**Charged multivesicular body protein 1A (CHMP1A) in Canis lupus**

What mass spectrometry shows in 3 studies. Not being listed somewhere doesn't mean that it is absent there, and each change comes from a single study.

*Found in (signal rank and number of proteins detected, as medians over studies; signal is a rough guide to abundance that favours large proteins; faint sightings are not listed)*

- SI-6 cells (Canis lupus familiaris with Influenza A virus) | no. 740 of 1300 (1 study)
- MDCK cells (Canis lupus familiaris with Influenza A virus) | no. 800 of 1300 (1 study)
- endothelial colony-forming cells | no. 2700 of 7200 (1 study)

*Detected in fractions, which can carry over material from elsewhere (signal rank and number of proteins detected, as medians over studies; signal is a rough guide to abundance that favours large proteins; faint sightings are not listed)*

- dog uterine stromal cells, extracellular vesicles | no. 120 of 2200 (1 study)